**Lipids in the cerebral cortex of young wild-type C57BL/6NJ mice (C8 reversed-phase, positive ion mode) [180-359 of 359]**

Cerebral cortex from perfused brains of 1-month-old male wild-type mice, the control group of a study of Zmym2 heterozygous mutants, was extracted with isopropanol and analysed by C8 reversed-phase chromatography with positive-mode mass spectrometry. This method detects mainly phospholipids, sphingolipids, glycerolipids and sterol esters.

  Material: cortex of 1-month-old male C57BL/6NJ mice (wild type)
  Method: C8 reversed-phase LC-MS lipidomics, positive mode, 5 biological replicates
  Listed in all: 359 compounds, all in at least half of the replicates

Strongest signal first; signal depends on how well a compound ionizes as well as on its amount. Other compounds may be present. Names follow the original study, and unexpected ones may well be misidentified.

180. DG 38:1
181. TG 60:12
182. TG 55:6
183. HexCer 38:1;O2
184. Cer 40:2;O2
185. TG 49:1
186. DG 36:2
187. TG 40:0
188. Cer 40:1;O2
189. PC 35:4
190. MG 15:0
191. PE O-38:7
192. SM 35:1;O2
193. PE P-32:0
194. TG 44:0
195. PC 40:10
196. TG 54:2
197. TG 45:0
198. DG 38:6
199. PC 33:2
200. Cer 42:1;O2
201. LPE 20:4
202. PE 32:1
203. TG 49:0
204. TG 54:5
205. TG 56:5
206. PC 31:1
207. CE 20:4
208. DG 36:4
209. MG 22:0
210. TG 55:3
211. TG 52:4
212. PC 28:0
213. Cer 43:1;O2
214. DG 38:3
215. PE P-37:4 or PE O-37:5
216. TG 49:2
217. TG 50:3
218. HexCer 46:4;O2
219. TG 58:10
220. TG 45:1
221. TG 46:2
222. LPE 18:1
223. HexCer 43:3;O2
224. PE P-35:1
225. TG 47:2
226. CE 18:1
227. DG 38:2
228. SM 34:0;O2
229. HexCer 43:1;O2
230. HexCer 44:2;O2
231. SM 33:1;O2
232. TG 54:1
233. PC P-38:1
234. TG 42:0
235. CE 16:1
236. TG 44:1
237. LPE 16:0
238. PE P-34:2
239. TG 55:4
240. SM 39:1;O2
241. PE P-44:5 or PE O-44:6
242. LPC 24:0
243. PE P-37:1 or PE O-37:2
244. TG 51:1
245. Sphingosine
246. TG 51:2
247. PC O-38:0
248. TG 56:8
249. TG 58:8
250. TG 58:7
251. MG 20:4
252. PE 32:0
253. SM 34:2;O2
254. PC P-40:0 or PC O-40:1
255. TG 42:1
256. LPC 20:1
257. Cer 41:1;O2
258. TG 54:0
259. PI 38:6
260. DG 40:5
261. CE 16:0
262. LPC 16:1
263. PC P-38:2
264. TG 48:3
265. TG 55:5
266. TG 53:4
267. HexCer 44:1;O2
268. Palmitoylethanolamide
269. MG 22:1
270. MG 24:0
271. CE 22:6
272. DG 32:0
273. TG 51:0
274. PC 29:0
275. LPC 18:2
276. TG 43:0
277. TG 62:12
278. TG 58:9
279. TG 58:1
280. Cer 41:2;O2
281. TG 60:11
282. TG 58:6
283. 14-Demethyllanosterol
284. CE 18:2
285. Cholestenone
286. DG 36:3
287. Cer 39:1;O2
288. MG 19:0
289. SM 32:1;O2
290. TG 49:3
291. HexCer 34:1;O2
292. PC 36:4;O
293. TG 55:7
294. LPC 20:3
295. PC P-40:1
296. DG 35:1
297. 5-Cholesten-3-one
298. MG 16:1
299. TG 51:3
300. TG 52:6
301. TG 57:8
302. LPC 20:0
303. PC O-40:0
304. TG 43:1
305. LPC 20:2
306. LPC 22:0
307. TG 45:2
308. LPC 22:4
309. CE 18:0
310. TG 56:3
311. PC P-42:1 or PC O-42:2
312. TG 62:13
313. SM 43:2;O2
314. SM 44:3;O2
315. TG 44:2
316. TG 53:1
317. Cer 42:0;O2
318. PC P-40:2
319. PC O-38:3
320. TG 53:2
321. LPC 14:0
322. TG 56:2
323. LPC P-16:0
324. Cer 40:0;O2
325. CE 14:0
326. LPC O-16:0
327. Cer 38:0;O2
328. PC O-29:0
329. TG 52:5
330. Lanosterol
331. Oleoyl ethanolamide
332. CE 19:2
333. MG 18:2
334. PC O-28:0
335. MG 14:1
336. SM 44:1;O2
337. LPC 24:1
338. HexCer 34:4;O2
339. LPC 22:1
340. TG 50:4
341. PC P-38:0
342. LPC O-18:0
343. Cer 43:2;O2
344. PC O-37:0
345. TG 58:5
346. PC P-30:0
347. CE 20:3
348. LPC 26:0
349. LPC 26:1
350. DG 34:2
351. LPC O-18:1
352. PE 34:3
353. CE 22:4
354. LPC 19:0
355. PC O-42:1
356. LPC 23:0
357. Linoleoyl ethanolamide
358. PC O-24:0
359. CE 20:5